== Bacteroides thetaiotaomicron beta-galactosidase (EC 3.2.1.23) (Lactase) (BT_4050) [Q8A0H1] ==

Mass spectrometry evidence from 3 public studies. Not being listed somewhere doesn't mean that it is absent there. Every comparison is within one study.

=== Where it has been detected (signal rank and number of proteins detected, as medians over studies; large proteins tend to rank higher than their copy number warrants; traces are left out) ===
cultured cells [no. 820 of 1500 (1 study)]

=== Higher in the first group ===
egg-white protein vs yeast protein as sole carbon source, in Bacteroides thetaiotaomicron VPI-5482 cultures in minimal medium: 3.5× (n=4)
rokA (glucokinase) deletion vs wild type, in whole cells of Bacteroides thetaiotaomicron VPI-5482: 8.7× (n=5)
rokA deletion in ppGpp0 background vs ppGpp0 alone, in whole cells of Bacteroides thetaiotaomicron VPI-5482: 11× (n=6)

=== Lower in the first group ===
BT1221 (G6PDH) deletion vs wild type, in whole cells of Bacteroides thetaiotaomicron VPI-5482: 4.3× (n=6)